== NDUFA4 Cytochrome c oxidase subunit NDUFA4 in Homo sapiens (entries 1 to 248 of 995) ==

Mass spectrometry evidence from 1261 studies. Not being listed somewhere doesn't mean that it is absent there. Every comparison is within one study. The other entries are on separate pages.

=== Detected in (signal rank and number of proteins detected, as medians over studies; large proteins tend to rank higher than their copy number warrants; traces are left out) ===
* jejunal enterocytes — #35 of 6200 (1 study)
* interventricular septum — #43 of 5400 (1 study)
* right atrial appendage — #39 of 3900 (1 study)
* mobilized peripheral blood CD34+ cells — #84 of 8300 (1 study)
* jejunal mucosa — #88 of 6400 (1 study)
* leukemic stem/progenitor cells — #98 of 7800 (1 study)
* substantia nigra — #120 of 4800 (3 studies, 80 to 350)
* temporal cortex — #140 of 4800 (2 studies)
* heart left ventricle — #130 of 3100 (5 studies, 110 to 310)
* sensorimotor cortex — #140 of 3200 (1 study)
* valve interstitial cells — #230 of 7600 (1 study)
* soleus muscle — #180 of 4700 (2 studies, 100 to 260)
* heart — #140 of 2400 (6 studies, 84 to 700)
* left ventricle — #210 of 5000 (5 studies, 49 to 310)
* middle temporal gyrus — #180 of 3200 (1 study)
* HEK293 Flp-In cells — #300 of 8400 (1 study)
* right ventricle myocardium — #170 of 2600 (1 study)
* OMM2.5 cells — #200 of 3400 (1 study)
* OV231 cells — #310 of 7200 (1 study)
* CD4+ CAR-T cells — #270 of 5100 (1 study)
* SW1463 cells — #350 of 8600 (1 study)
* skin tumor — #320 of 6500 (1 study)
* jejunal enteroids — #330 of 6700 (1 study)
* myocardium — #220 of 2800 (1 study)
* CD4+ T cells — #380 of 7700 (3 studies, 320 to 510)
* SK-N-BE(2)-C cells — #300 of 4700 (1 study)
* occipital artery — #290 of 4200 (1 study)
* occipital cortex — #280 of 3800 (1 study)
* type 1 skeletal muscle fibers — #200 of 1900 (1 study)
* telencephalic organoids — #360 of 5900 (1 study)
* CD8+ CAR-T cells — #380 of 6400 (1 study)
* cholangiocytes — #410 of 7500 (1 study)
* exocrine pancreas — #370 of 5800 (2 studies, 160 to 570)
* Merkel cell carcinoma xenograft tumor (Homo sapiens with Mus musculus) — #500 of 11000 (1 study)
* prefrontal cortex — #350 of 5000 (2 studies, 230 to 480)
* amygdala — #210 of 1700 (1 study)
* left ventricle myocardium — #260 of 2700 (3 studies, 56 to 520)
* parietal cortex — #310 of 3700 (1 study)
* primary hepatocytes — #360 of 4900 (3 studies, 340 to 370)
* pheochromocytoma cells — #310 of 3600 (1 study)
* teratoma — #300 of 3400 (1 study)
* left atrium — #380 of 5300 (1 study)
* amniotic fluid cells — #270 of 2700 (1 study)
* chronic lymphocytic leukemia cells — #330 of 3800 (3 studies, 300 to 1300)
* kidney tubules — #380 of 5000 (1 study)
* cardiac organoids — #390 of 5200 (2 studies, 310 to 460)
* bile duct — #370 of 4600 (1 study)
* HepaRG cells — #260 of 2200 (3 studies, 130 to 480)
* cerebellar cortex — #210 of 1500 (1 study)
* nasal epithelium ALI culture — #360 of 4300 (1 study)
* bone marrow — #340 of 3800 (2 studies, 280 to 410)
* skeletal muscle fibers — #260 of 2200 (7 studies, 60 to 700)
* skeletal muscle — #260 of 2100 (17 studies, middle half 200 to 310)
* IMR-90 cells — #490 of 7500 (1 study)
* differentiated neural progenitor cells — #440 of 5900 (1 study)
* hepatocytes — #340 of 3500 (7 studies, 110 to 600)
* H1299 cells — #500 of 7300 (3 studies, 290 to 1800)
* nasal epithelium ALI culture (Homo sapiens with Severe acute respiratory syndrome coronavirus 2) — #390 of 4300 (1 study)
* KCNR cells — #580 of 8700 (1 study)
* cerebellum — #380 of 3700 (5 studies, 230 to 1500)
* temporal lobe — #380 of 3800 (1 study)
* intrahepatic cholangiocarcinoma cell lines — #330 of 2700 (1 study)
* liver sinusoidal endothelial cells — #530 of 6800 (1 study)
* motor cortex — #360 of 3000 (1 study)
* WM239A cells — #550 of 7200 (1 study)
* iPSC-derived dopaminergic neurons — #620 of 8800 (1 study)
* brainstem — #430 of 4000 (1 study)
* double-positive cells — #520 of 5800 (1 study)
* CuFi-5 cells — #420 of 3700 (1 study)
* iPSC-derived cardiomyocytes — #540 of 6100 (6 studies, 45 to 3800)
* endothelial colony forming cells — #640 of 8300 (1 study)
* OE33 cells — #520 of 5500 (1 study)
* EA.hy926 cells — #630 of 7900 (2 studies, 530 to 740)
* A375R cells — #540 of 5600 (1 study)
* temporal artery — #460 of 4200 (1 study)
* MAST109 cells — #670 of 8700 (1 study)
* H1944 cells — #370 of 2700 (1 study)
* Mast97 cells — #670 of 8700 (1 study)
* colon organoids — #620 of 7500 (1 study)
* NUGC-4 cells — #350 of 2300 (1 study)
* jejunum — #93 of 160 (1 study)
* T47D cells — #450 of 3800 (7 studies, 170 to 2000)
* HEL cells — #550 of 5500 (1 study)
* hippocampal graft (Homo sapiens with Mus musculus) — #660 of 7600 (1 study)
* cultured cancer cells — #690 of 8300 (1 study)
* brain — #530 of 4700 (5 studies, 170 to 1100)
* right atrium — #570 of 5200 (2 studies, 360 to 770)
* colon cancer cells — #620 of 6100 (1 study)
* neurons — #610 of 5800 (1 study)
* intestine — #380 of 2200 (1 study)
* transplanted colon organoids — #560 of 4700 (1 study)
* AMO-1 cells — #600 of 5300 (1 study)
* astrocytes (Homo sapiens with Human immunodeficiency virus 1 with Severe acute respiratory syndrome coronavirus 2) — #620 of 5600 (1 study)
* thyroid — #370 of 2000 (2 studies, 310 to 440)
* LNCaP AI cells — #680 of 6700 (1 study)
* myotubes — #500 of 3700 (2 studies, 490 to 520)
* glioblastoma primary cells — #470 of 3200 (1 study)
* frontal cortex — #500 of 3500 (6 studies, 300 to 1500)
* rectal cancer — #530 of 4000 (1 study)
* hippocampus — #550 of 4100 (3 studies, 140 to 1600)
* HCC1937 cells — #550 of 4100 (1 study)
* PSN1 cells — #810 of 8900 (1 study)
* gastric cancer cell lines — #750 of 7500 (1 study)
* kidney cortex — #590 of 4600 (2 studies, 270 to 910)
* DAOY cells — #660 of 5900 (2 studies, 640 to 690)
* NCI-H660 cells — #840 of 9500 (1 study)
* lung adenocarcinoma cells — #740 of 7100 (2 studies, 450 to 1000)
* astrocytes (Homo sapiens with Severe acute respiratory syndrome coronavirus 2) — #660 of 5600 (1 study)
* prostate cancer cells — #750 of 7100 (3 studies, 720 to 850)
* AML cells — #690 of 5800 (4 studies, 260 to 2700)
* SCC-25 cells — #510 of 3300 (1 study)
* brain organoids (Homo sapiens with Oropouche virus) — #650 of 5200 (1 study)
* 2-cell embryo — #710 of 6100 (1 study)
* pericytes (Homo sapiens with Human immunodeficiency virus 1 with Severe acute respiratory syndrome coronavirus 2) — #730 of 6500 (1 study)
* retina — #590 of 4100 (2 studies, 330 to 840)
* anterior lens capsule — #680 of 5500 (1 study)
* CD4+CCR6+ T cells — #650 of 5000 (1 study)
* SK-MEL-2 cells — #740 of 6600 (1 study)
* cerebral cortex — #690 of 5500 (5 studies, 360 to 870)
* 143B cells — #630 of 4500 (1 study)
* dentate gyrus — #660 of 4900 (1 study)
* HCT-15 cells — #730 of 5900 (2 studies, 180 to 1300)
* patient-derived tumoroids — #770 of 6600 (1 study)
* peripheral blood AML blasts — #710 of 5500 (1 study)
* head and neck squamous cell carcinoma tumor — #910 of 9200 (1 study)
* neural progenitor cells — #770 of 6500 (4 studies, 510 to 1200)
* RPMI-8226 cells — #750 of 6200 (2 studies, 310 to 1200)
* adrenal gland — #760 of 6300 (3 studies, 680 to 980)
* A431 cells — #860 of 7900 (3 studies, 600 to 2000)
* H441 cells — #840 of 7600 (3 studies, 820 to 950)
* SEM cells — #880 of 8100 (1 study)
* brown adipocytes — #540 of 3100 (1 study)
* LNCaP cells — #760 of 6000 (7 studies, 260 to 1800)
* pericytes (Homo sapiens with Severe acute respiratory syndrome coronavirus 2) — #800 of 6500 (1 study)
* hepatocyte spheroids — #560 of 3200 (3 studies, 520 to 790)
* Huh7 cells — #830 of 7000 (12 studies, middle half 680 to 1200)
* MKN45 cells — #490 of 2400 (1 study)
* AC16 cells — #810 of 6500 (2 studies, 530 to 1100)
* neural stem cells — #920 of 8400 (2 studies, 790 to 1000)
* HSC-6 cells — #580 of 3200 (1 study)
* iPSC-derived midbrain dopaminergic neurons — #840 of 6800 (2 studies, 310 to 1400)
* pericytes — #830 of 6500 (1 study)
* peripheral blood mononuclear cells — #790 of 5900 (5 studies, 130 to 1300)
* induced neurons — #790 of 5900 (5 studies, 510 to 1100)
* medulloblastoma tumor — #940 of 8300 (1 study)
* sperm — #660 of 4000 (7 studies, 320 to 2100)
* KM12C cells — #860 of 6800 (1 study)
* liver — #720 of 4700 (19 studies, middle half 410 to 1000)
* LUHMES cells — #720 of 4700 (2 studies, 470 to 970)
* peripheral blood leukemia cells — #790 of 5600 (3 studies, 610 to 790)
* MCF7 cells — #720 of 4600 (28 studies, middle half 570 to 1400)
* medulloblastoma — #930 of 7700 (2 studies, 910 to 940)
* HD-MB03 cells — #700 of 4300 (2 studies, 560 to 840)
* iPSC-derived cardiac cells — #880 of 6800 (1 study)
* liver metastasis — #900 of 7000 (1 study)
* HEK293A cells — #710 of 4400 (1 study)
* MV4-11 cells — #860 of 6300 (6 studies, 550 to 1100)
* kidney tubulointerstitium — #890 of 6800 (1 study)
* BeWo b30 cells — #690 of 4000 (1 study)
* AGS cells — #790 of 5300 (3 studies, 640 to 920)
* glioma stem cells — #920 of 7000 (3 studies, 770 to 1400)
* meninges — #540 of 2400 (1 study)
* colon submucosa/wall — #600 of 3000 (1 study)
* iPSC-derived neurons — #910 of 6800 (6 studies, 700 to 1800)
* EOL-1 cells — #840 of 5900 (1 study)
* MOLM-13 cells — #850 of 5800 (3 studies, 160 to 1100)
* Huh7 cells (Homo sapiens with Dengue virus) — #470 of 1800 (1 study)
* astrocytes — #700 of 4000 (3 studies, 540 to 860)
* kidney endothelial cells — #1000 of 8500 (1 study)
* N/TERT-1 keratinocytes — #930 of 6900 (1 study)
* T-ALL cells — #970 of 7500 (1 study)
* MCF10A cells — #870 of 6000 (8 studies, middle half 790 to 1200)
* lung endothelial cells — #1000 of 8500 (1 study)
* Huh7 cells (Homo sapiens with Severe acute respiratory syndrome coronavirus 2) — #860 of 5900 (2 studies, 790 to 940)
* pluripotent stem cells — #840 of 5600 (1 study)
* metastatic tumor — #520 of 2100 (1 study)
* high-grade glioma — #670 of 3500 (2 studies, 660 to 670)
* HEK293 cells — #840 of 5500 (50 studies, middle half 640 to 1100)
* NCI-H292 cells — #510 of 2000 (1 study)
* lung microvascular endothelial cells — #770 of 4600 (1 study)
* OVCAR-3 cells — #980 of 7300 (3 studies, 440 to 1000)
* LS1034 cells — #1000 of 7900 (1 study)
* MCF7 and T47D cells — #990 of 7400 (1 study)
* IMR-32 cells — #650 of 3200 (1 study)
* BE(2)-C cells — #850 of 5400 (2 studies, 610 to 1100)
* A2780 cells — #990 of 7300 (3 studies, 680 to 1000)
* germinal vesicle oocytes — #900 of 6000 (1 study)
* ReN-derived astrocytes — #560 of 2300 (1 study)
* BLM cells — #1000 of 7700 (1 study)
* OMM2.3 cells — #680 of 3300 (1 study)
* kidney — #620 of 2700 (8 studies, middle half 370 to 750)
* bone marrow plasma cells — #830 of 4900 (2 studies, 470 to 1200)
* gingival fibroblasts (Homo sapiens with Human alphaherpesvirus 1) — #850 of 5200 (1 study)
* adipose tissue mast cells — #640 of 3000 (1 study)
* MelJuSo cells — #840 of 5000 (2 studies, 720 to 960)
* Calu-3 cells — #1000 of 7400 (2 studies, 900 to 1100)
* 293T cells — #1000 of 7600 (1 study)
* LPS141 cells — #970 of 6600 (1 study)
* HMy2.C1R cells — #1100 of 7700 (1 study)
* proximal tubular epithelial cells — #950 of 6400 (1 study)
* brain endothelial cells — #1100 of 8500 (1 study)
* T cells — #660 of 3000 (5 studies, 330 to 2200)
* AML blasts — #920 of 5800 (2 studies, 900 to 950)
* CD3+ T cells — #680 of 3100 (1 study)
* QBI-293 cells — #1000 of 7000 (1 study)
* ovarian tumor — #1100 of 7300 (3 studies, 780 to 2300)
* C3A cells — #720 of 3400 (1 study)
* prostate cancer organoids — #1000 of 7100 (1 study)
* U251 cells — #910 of 5400 (3 studies, 390 to 1900)
* cardiac endothelial cells — #1100 of 8400 (1 study)
* brain microvascular endothelial cells — #870 of 4900 (5 studies, 480 to 1300)
* patient-derived glioblastoma cells — #790 of 4100 (1 study)
* A549 cells — #980 of 6200 (28 studies, middle half 530 to 1500)
* liver endothelial cells — #1100 of 8400 (1 study)
* 293T cells (Homo sapiens with Severe acute respiratory syndrome coronavirus 2) — #1100 of 7600 (1 study)
* ME-1 cells — #960 of 5800 (1 study)
* skin organoid epidermis — #1100 of 7100 (1 study)
* prostate — #860 of 4700 (2 studies, 850 to 880)
* air-liquid interface bronchial epithelial cultures (Homo sapiens with Rhinovirus C) — #560 of 1900 (1 study)
* OV81.2 cells — #1100 of 7200 (1 study)
* regulatory T cells — #710 of 3100 (1 study)
* DKFZ-BT66 cells — #970 of 5700 (1 study)
* blood platelets — #730 of 3200 (3 studies, 530 to 2900)
* Huh7 xenograft tumor (Homo sapiens with Mus musculus) — #860 of 4400 (1 study)
* cardiac microtissue — #740 of 3300 (1 study)
* cultured adipocytes — #1000 of 6000 (1 study)
* colon goblet cells — #1100 of 6800 (1 study)
* EBC-1 cells — #910 of 5000 (2 studies, 410 to 1400)
* SK-N-SH cells (Homo sapiens with Severe acute respiratory syndrome coronavirus 2) — #880 of 4600 (1 study)
* bone marrow mesenchymal stromal cells — #900 of 4800 (2 studies, 750 to 1100)
* frontal lobe — #710 of 3000 (1 study)
* Huh-7 Lunet cells — #680 of 2700 (1 study)
* stem cell-derived cardiomyocyte aggregates — #830 of 4000 (1 study)
* HepG2 cells — #1000 of 5800 (21 studies, middle half 790 to 1300)
* H460 cells — #1100 of 6500 (1 study)
* duodenum — #490 of 1300 (2 studies, 360 to 630)
* MNT-1 cells — #1000 of 5800 (2 studies, 510 to 1600)
* dorsolateral prefrontal cortex — #720 of 2800 (1 study)
* iPSC-derived astrocytes — #1100 of 6800 (4 studies, 700 to 1700)
* iPSC-derived microglia — #960 of 4800 (4 studies, 460 to 1700)
* meningioma — #650 of 2100 (1 study)
* SaOS-2 cells — #1000 of 5400 (2 studies, 250 to 1800)
* lymph node — #630 of 2000 (1 study)
* glioblastoma — #840 of 3600 (7 studies, 420 to 2000)
* muscle-tendon tissue — #770 of 3000 (1 study)
* type 2 skeletal muscle fibers — #620 of 1900 (1 study)
* kidney organoids — #880 of 3800 (2 studies, 680 to 1100)
* T24 cells — #1100 of 5700 (3 studies, 640 to 1700)